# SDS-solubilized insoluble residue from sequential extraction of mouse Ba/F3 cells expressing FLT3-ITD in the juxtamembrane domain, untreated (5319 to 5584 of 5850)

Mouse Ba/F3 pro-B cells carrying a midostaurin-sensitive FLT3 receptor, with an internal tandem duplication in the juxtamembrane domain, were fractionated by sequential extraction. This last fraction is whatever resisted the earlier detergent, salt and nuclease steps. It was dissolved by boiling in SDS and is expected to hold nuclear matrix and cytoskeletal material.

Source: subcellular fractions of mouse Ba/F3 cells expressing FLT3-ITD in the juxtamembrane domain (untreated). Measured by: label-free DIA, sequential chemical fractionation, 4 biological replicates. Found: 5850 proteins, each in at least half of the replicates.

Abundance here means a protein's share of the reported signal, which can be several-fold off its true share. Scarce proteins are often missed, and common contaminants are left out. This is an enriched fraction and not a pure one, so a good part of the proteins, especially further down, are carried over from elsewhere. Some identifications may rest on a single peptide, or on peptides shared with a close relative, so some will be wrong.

Lipe (Hormone-sensitive lipase): 3.7 ppm; Plekhm1 (Pleckstrin homology domain-containing family M member 1): 3.7 ppm; Tnfaip3 (Tumor necrosis factor alpha-induced protein 3): 3.7 ppm; Abcb6 (ATP-binding cassette sub-family B member 6): 3.7 ppm; Akna (Microtubule organization protein AKNA): 3.7 ppm; Snx20 (Sorting nexin-20): 3.7 ppm; Atxn3 (Ataxin-3): 3.7 ppm; Cdkn1a (Cyclin-dependent kinase inhibitor 1): 3.7 ppm; Ankrd44 (Serine/threonine-protein phosphatase 6 regulatory ankyrin repeat subunit B): 3.7 ppm; Prkd2 (Serine/threonine-protein kinase D2): 3.7 ppm; Sipa1l3 (Signal-induced proliferation-associated 1-like protein 3): 3.7 ppm; Ano6 (Anoctamin-6): 3.7 ppm.
Map3k5 (Mitogen-activated protein kinase kinase kinase 5): 3.7 ppm; Pomt1 (Protein O-mannosyl-transferase 1): 3.7 ppm; Akap11: 3.6 ppm; Sprtn (DNA-dependent metalloprotease SPRTN): 3.6 ppm; Mitd1 (MIT domain-containing protein 1): 3.6 ppm; Arfgef1 (Brefeldin A-inhibited guanine nucleotide-exchange protein 1): 3.6 ppm; Pef1 (Peflin): 3.6 ppm; RtcA (RNA 3'-terminal phosphate cyclase): 3.6 ppm; Axl (Tyrosine-protein kinase receptor UFO): 3.6 ppm; Pde4dip (Myomegalin): 3.6 ppm; Trip4 (Activating signal cointegrator 1): 3.6 ppm; Pxn (Paxillin): 3.6 ppm.
Mcee (Methylmalonyl-CoA epimerase, mitochondrial): 3.6 ppm; Tspan8 (Tetraspanin-8): 3.6 ppm; Rab4a (Ras-related protein Rab-4A): 3.6 ppm; Pex2 (Peroxisome biogenesis factor 2): 3.6 ppm; Lpp (Lipoma-preferred partner homolog): 3.6 ppm; Zbtb14 (Zinc finger and BTB domain-containing protein 14): 3.5 ppm; Mgat5 (Alpha-1,6-mannosylglycoprotein 6-beta-N-acetylglucosaminyltransferase A): 3.5 ppm; Ccm2 (Cerebral cavernous malformations protein 2 homolog): 3.5 ppm; Dop1a (Protein DOP1A): 3.5 ppm; Slc7a6os (Probable RNA polymerase II nuclear localization protein SLC7A6OS): 3.5 ppm; Wfs1 (Wolframin): 3.5 ppm; Polr3h (DNA-directed RNA polymerase III subunit RPC8): 3.5 ppm.
Ddx3y (ATP-dependent RNA helicase DDX3Y): 3.5 ppm; Gmeb1 (Glucocorticoid modulatory element-binding protein 1): 3.5 ppm; Syk (Tyrosine-protein kinase SYK): 3.5 ppm; Vars2 (Valine--tRNA ligase, mitochondrial): 3.5 ppm; Dnph1 (5-hydroxymethyl-dUMP N-hydrolase): 3.5 ppm; Cib1 (Calcium and integrin-binding protein 1): 3.5 ppm; Psmc3ip (Homologous-pairing protein 2 homolog): 3.5 ppm; Secisbp2l (Selenocysteine insertion sequence-binding protein 2-like): 3.5 ppm; Osbpl11 (Oxysterol-binding protein-related protein 11): 3.5 ppm; Xylt2 (Xylosyltransferase 2): 3.4 ppm; Herc1: 3.4 ppm; Pfdn5 (Prefoldin subunit 5): 3.4 ppm.
Plekhf1 (Pleckstrin homology domain-containing family F member 1): 3.4 ppm; Ubr2 (E3 ubiquitin-protein ligase UBR2): 3.4 ppm; Scyl3 (Protein-associating with the carboxyl-terminal domain of ezrin): 3.4 ppm; Klc4 (Kinesin light chain 4): 3.4 ppm; Zrsr2 (U2 small nuclear ribonucleoprotein auxiliary factor 35 kDa subunit-related protein 2): 3.4 ppm; Rad1 (Cell cycle checkpoint protein RAD1): 3.4 ppm; Tmem39b (Transmembrane protein 39B): 3.4 ppm; Plbd1 (Phospholipase B-like 1): 3.4 ppm; Pcmtd1 (Protein-L-isoaspartate O-methyltransferase domain-containing protein 1): 3.4 ppm; Ap1s3 (AP-1 complex subunit sigma-3): 3.4 ppm; Aven (Cell death regulator Aven): 3.4 ppm; Nccrp1 (F-box only protein 50): 3.4 ppm.
Fhod1 (FH1/FH2 domain-containing protein 1): 3.4 ppm; Zfp839: 3.4 ppm; Fancc (Fanconi anemia group C protein homolog): 3.4 ppm; Slc25a32 (Solute carrier family 25 member 32): 3.4 ppm; Osbpl5 (Oxysterol-binding protein-related protein 5): 3.4 ppm; Topors (E3 ubiquitin-protein ligase Topors): 3.3 ppm; Ncdn (Neurochondrin): 3.3 ppm; Krit1 (Krev interaction trapped protein 1): 3.3 ppm; Net1 (Neuroepithelial cell-transforming gene 1 protein): 3.3 ppm; Plpp2 (Phospholipid phosphatase 2): 3.3 ppm; Cebpzos (Protein CEBPZOS): 3.3 ppm; Rps7 (Small ribosomal subunit protein eS7): 3.3 ppm.
Senp2 (Sentrin-specific protease 2): 3.3 ppm; Prmt6 (Protein arginine N-methyltransferase 6): 3.3 ppm; Fdps (Farnesyl pyrophosphate synthase): 3.3 ppm; Naa30 (N-alpha-acetyltransferase 30): 3.3 ppm; Lmo2 (Rhombotin-2): 3.3 ppm; Rabep2 (Rab GTPase-binding effector protein 2): 3.3 ppm; Tcf3 (Transcription factor E2-alpha): 3.3 ppm; Mtg1 (Mitochondrial ribosome-associated GTPase 1): 3.3 ppm; Tbc1d14 (TBC1 domain family member 14): 3.3 ppm; Csgalnact1 (Chondroitin sulfate N-acetylgalactosaminyltransferase 1): 3.3 ppm; Nus1 (Dehydrodolichyl diphosphate synthase complex subunit Nus1): 3.3 ppm; Lrrk1 (Leucine-rich repeat serine/threonine-protein kinase 1): 3.3 ppm.
Zfp236: 3.3 ppm; Milr1 (Allergin-1): 3.3 ppm; Txnrd1 (Thioredoxin reductase 1, cytoplasmic): 3.2 ppm; Rabgap1 (Rab GTPase-activating protein 1): 3.2 ppm; Aptx (Aprataxin): 3.2 ppm; Gtf3a (Transcription factor IIIA): 3.2 ppm; Tmem161b (Transmembrane protein 161B): 3.2 ppm; Tbcb (Tubulin-folding cofactor B): 3.2 ppm; Htt (Huntingtin): 3.2 ppm; Rhoh (Rho-related GTP-binding protein RhoH): 3.2 ppm; Mapre2 (Microtubule-associated protein RP/EB family member 2): 3.2 ppm; Rab37 (Ras-related protein Rab-37): 3.2 ppm.
Cbfa2t2 (Protein CBFA2T2): 3.2 ppm; Mad2l2 (Mitotic spindle assembly checkpoint protein MAD2B): 3.2 ppm; Foxm1 (Forkhead box protein M1): 3.2 ppm; Igsf8 (Immunoglobulin superfamily member 8): 3.2 ppm; Rbm12 (RNA-binding protein 12): 3.2 ppm; Klhl18 (Kelch-like protein 18): 3.2 ppm; Tcf19 (Transcription factor 19-like protein): 3.2 ppm; Ralbp1 (RalA-binding protein 1): 3.2 ppm; Arl10 (ADP-ribosylation factor-like protein 10): 3.2 ppm; Wdfy1 (WD repeat and FYVE domain-containing protein 1): 3.1 ppm; Arpc1a (Actin-related protein 2/3 complex subunit 1A): 3.1 ppm; Kif1c (Kinesin-like protein KIF1C): 3.1 ppm.
Dhrsx (Polyprenol dehydrogenase): 3.1 ppm; Bsdc1 (BSD domain-containing protein 1): 3.1 ppm; Cln6: 3.1 ppm; Alg12 (Dol-P-Man:Man(7)GlcNAc(2)-PP-Dol alpha-1,6-mannosyltransferase): 3.1 ppm; Ccdc126 (Coiled-coil domain-containing protein 126): 3.1 ppm; Pus7l (Pseudouridylate synthase PUS7L): 3.1 ppm; Smg5 (Nonsense-mediated mRNA decay factor SMG5): 3.1 ppm; Tnrc6b (Trinucleotide repeat-containing gene 6B protein): 3.1 ppm; Kctd5 (BTB/POZ domain-containing protein KCTD5): 3.1 ppm; Trappc6a (Trafficking protein particle complex subunit 6A): 3.1 ppm; Brap (BRCA1-associated protein): 3.1 ppm; Slc39a10 (Zinc transporter ZIP10): 3.1 ppm.
Agap1 (Arf-GAP with GTPase, ANK repeat and PH domain-containing protein 1): 3.1 ppm; Haus2 (HAUS augmin-like complex subunit 2): 3.1 ppm; Cep95 (Centrosomal protein of 95 kDa): 3.1 ppm; Sacs (Sacsin): 3 ppm; Fzr1 (Fizzy-related protein homolog): 3 ppm; Nmnat3 (Nicotinamide/nicotinic acid mononucleotide adenylyltransferase 3): 3 ppm; Cd84 (SLAM family member 5): 3 ppm; Armh3 (Armadillo-like helical domain-containing protein 3): 3 ppm; Pigq (Phosphatidylinositol N-acetylglucosaminyltransferase subunit Q): 3 ppm; Nck2 (Cytoplasmic protein NCK2): 3 ppm; Wdr7 (WD repeat-containing protein 7): 3 ppm; Znf451 (E3 SUMO-protein ligase ZNF451): 3 ppm.
Trim26 (Tripartite motif-containing protein 26): 3 ppm; Lipt1 (Lipoyl amidotransferase LIPT1, mitochondrial): 3 ppm; Kcnq5 (Potassium voltage-gated channel subfamily KQT member 5): 3 ppm; Iqsec1 (IQ motif and SEC7 domain-containing protein 1): 3 ppm; Sppl3 (Signal peptide peptidase-like 3): 2.9 ppm; Mbtps1 (Membrane-bound transcription factor site-1 protease): 2.9 ppm; Ccne2 (G1/S-specific cyclin-E2): 2.9 ppm; Isoc2a (Isochorismatase domain-containing protein 2A): 2.9 ppm; Timm8a1 (Mitochondrial import inner membrane translocase subunit Tim8 A): 2.9 ppm; Scrn3 (Secernin-3): 2.9 ppm; Adipor1 (Adiponectin receptor protein 1): 2.9 ppm; Nxpe3: 2.9 ppm.
Grb7 (Growth factor receptor-bound protein 7): 2.9 ppm; Tmem40 (Transmembrane protein 40): 2.9 ppm; Nr3c1 (Glucocorticoid receptor): 2.9 ppm; Ctrl: 2.9 ppm; Gm32717: 2.9 ppm; Sytl1 (Synaptotagmin-like protein 1): 2.9 ppm; Thop1 (Thimet oligopeptidase): 2.9 ppm; Cox16 (Cytochrome c oxidase assembly protein COX16 homolog, mitochondrial): 2.9 ppm; Ptprj (Receptor-type tyrosine-protein phosphatase eta): 2.9 ppm; Chac2 (Putative glutathione-specific gamma-glutamylcyclotransferase 2): 2.9 ppm; Ung (Uracil-DNA glycosylase): 2.9 ppm; Stk38 (Serine/threonine-protein kinase 38): 2.9 ppm.
Osbpl1a (Oxysterol-binding protein-related protein 1): 2.9 ppm; Ube2g1 (Ubiquitin-conjugating enzyme E2 G1): 2.8 ppm; Nr2f6 (Nuclear receptor subfamily 2 group F member 6): 2.8 ppm; Tada2a (Transcriptional adapter 2-alpha): 2.8 ppm; Rgp1 (RAB6A-GEF complex partner protein 2): 2.8 ppm; Shkbp1 (SH3KBP1-binding protein 1): 2.8 ppm; Fancl (E3 ubiquitin-protein ligase FANCL): 2.8 ppm; Atp11c (Phospholipid-transporting ATPase 11C): 2.8 ppm; Hgs (Hepatocyte growth factor-regulated tyrosine kinase substrate): 2.8 ppm; E2f8 (Transcription factor E2F8): 2.8 ppm; Slc35a1 (CMP-sialic acid transporter): 2.8 ppm; Ikbkg (NF-kappa-B essential modulator): 2.8 ppm.
Stard7 (StAR-related lipid transfer protein 7, mitochondrial): 2.8 ppm; Ccdc25 (Coiled-coil domain-containing protein 25): 2.8 ppm; Gopc (Golgi-associated PDZ and coiled-coil motif-containing protein): 2.8 ppm; Mroh1 (Maestro heat-like repeat-containing protein family member 1): 2.8 ppm; Tspan31 (Tetraspanin-31): 2.8 ppm; Ifi47: 2.7 ppm; Tasp1 (Threonine aspartase 1): 2.7 ppm; Rps6kb1 (Ribosomal protein S6 kinase beta-1): 2.7 ppm; Col4a3bp: 2.7 ppm; Ghdc (GH3 domain-containing protein): 2.7 ppm; Elp4 (Elongator complex protein 4): 2.7 ppm; Ccl9 (C-C motif chemokine 9): 2.7 ppm.
Ndufaf5 (Arginine-hydroxylase NDUFAF5, mitochondrial): 2.7 ppm; Foxo3 (Forkhead box protein O3): 2.7 ppm; Rspry1 (RING finger and SPRY domain-containing protein 1): 2.7 ppm; Pan3 (PAN2-PAN3 deadenylation complex subunit Pan3): 2.7 ppm; Pof1b (Protein POF1B): 2.7 ppm; Tkfc (Triokinase/FMN cyclase): 2.7 ppm; Plekhb2 (Pleckstrin homology domain-containing family B member 2): 2.7 ppm; Ddx11 (ATP-dependent DNA helicase DDX11): 2.7 ppm; Gvin1 (Interferon-induced very large GTPase 1): 2.7 ppm; Pcnx3 (Pecanex-like protein 3): 2.7 ppm; Vps37c (Vacuolar protein sorting-associated protein 37C): 2.6 ppm; Cebpg (CCAAT/enhancer-binding protein gamma): 2.6 ppm.
Atp2b4 (Plasma membrane calcium-transporting ATPase 4): 2.6 ppm; Sla (Src-like-adapter): 2.6 ppm; Pars2 (Probable proline--tRNA ligase, mitochondrial): 2.6 ppm; Psmg2 (Proteasome assembly chaperone 2): 2.6 ppm; Rbm43 (RNA-binding protein 43): 2.6 ppm; Bola3 (BolA-like protein 3): 2.6 ppm; Rdh10 (Retinol dehydrogenase 10): 2.6 ppm; Atxn1 (Ataxin-1): 2.6 ppm; 1810022K09Rik: 2.6 ppm; Rbm41 (RNA-binding protein 41): 2.5 ppm; Exo5 (Exonuclease V): 2.5 ppm; Trmu (Mitochondrial tRNA-specific 2-thiouridylase 1): 2.5 ppm.
Arhgap28 (Rho GTPase-activating protein 28): 2.5 ppm; Sox6 (Transcription factor SOX-6): 2.5 ppm; Parp3 (Protein mono-ADP-ribosyltransferase PARP3): 2.5 ppm; Add2 (Beta-adducin): 2.5 ppm; Hps5 (BLOC-2 complex member HPS5): 2.5 ppm; Tbca (Tubulin-specific chaperone A): 2.5 ppm; Lgmn (Legumain): 2.5 ppm; Nmi (N-myc-interactor): 2.5 ppm; Cep97 (Centrosomal protein of 97 kDa): 2.5 ppm; Aagab (Alpha- and gamma-adaptin-binding protein p34): 2.5 ppm; Ubxn8 (UBX domain-containing protein 8): 2.5 ppm; Cnot6 (CCR4-NOT transcription complex subunit 6): 2.5 ppm.
Smim20 (Small integral membrane protein 20): 2.5 ppm; Tbc1d22a (TBC1 domain family member 22A): 2.5 ppm; Runx1t1 (Protein CBFA2T1): 2.4 ppm; Ctu2 (Cytoplasmic tRNA 2-thiolation protein 2): 2.4 ppm; Klhdc4 (Kelch domain-containing protein 4): 2.4 ppm; Unc119 (Protein unc-119 homolog A): 2.4 ppm; Rhof (Rho-related GTP-binding protein RhoF): 2.4 ppm; Manba (Beta-mannosidase): 2.4 ppm; Lzic (Protein LZIC): 2.4 ppm; Map2k3 (Dual specificity mitogen-activated protein kinase kinase 3): 2.4 ppm; Ipo8 (Importin-8): 2.4 ppm; Ago1 (Protein argonaute-1): 2.4 ppm.
Uhrf1bp1l: 2.3 ppm; Sdc4 (Syndecan-4): 2.3 ppm; Ddx60: 2.3 ppm; Spryd4 (SPRY domain-containing protein 4): 2.3 ppm; Mef2d (Myocyte-specific enhancer factor 2D): 2.3 ppm; Zc3h8 (Zinc finger CCCH domain-containing protein 8): 2.3 ppm; Clk4 (Dual specificity protein kinase CLK4): 2.3 ppm; Tbc1d10c (Carabin): 2.3 ppm; Eps8 (Epidermal growth factor receptor kinase substrate 8): 2.3 ppm; Nemp2 (Nuclear envelope integral membrane protein 2): 2.3 ppm; Gdi1 (Rab GDP dissociation inhibitor alpha): 2.3 ppm; Ubash3b (Ubiquitin-associated and SH3 domain-containing protein B): 2.3 ppm.
Tchp (Trichoplein keratin filament-binding protein): 2.3 ppm; Msantd2 (Myb/SANT-like DNA-binding domain-containing protein 2): 2.3 ppm; Usp20 (Ubiquitin carboxyl-terminal hydrolase 20): 2.3 ppm; Cdc26 (Anaphase-promoting complex subunit CDC26): 2.3 ppm; Scel (Sciellin): 2.3 ppm; Akap10 (A-kinase anchor protein 10, mitochondrial): 2.3 ppm; Crk (Adapter molecule crk): 2.3 ppm; Thbs4 (Thrombospondin-4): 2.3 ppm; Pafah2 (Platelet-activating factor acetylhydrolase 2, cytoplasmic): 2.3 ppm; Clec4e (C-type lectin domain family 4 member E): 2.3 ppm; Becn1 (Beclin-1): 2.3 ppm; Plekhf2 (Pleckstrin homology domain-containing family F member 2): 2.3 ppm.
Polg (DNA polymerase subunit gamma-1): 2.3 ppm; Fance: 2.2 ppm; Amacr (Alpha-methylacyl-CoA racemase): 2.2 ppm; Smyd2 (N-lysine methyltransferase SMYD2): 2.2 ppm; Trappc9 (Trafficking protein particle complex subunit 9): 2.2 ppm; Znhit6 (Box C/D snoRNA protein 1): 2.2 ppm; Rmi2 (RecQ-mediated genome instability protein 2): 2.2 ppm; Hmgcr (3-hydroxy-3-methylglutaryl-coenzyme A reductase): 2.2 ppm; Gmpr2 (GMP reductase 2): 2.2 ppm; Ric1 (Guanine nucleotide exchange factor subunit RIC1): 2.2 ppm; Gsdma (Gasdermin-A): 2.2 ppm; Mar-06: 2.2 ppm.
Araf (Serine/threonine-protein kinase A-Raf): 2.2 ppm; Lipt2 (Octanoyl-[acyl-carrier-protein]:protein N-octanoyltransferase LIPT2, mitochondrial): 2.2 ppm.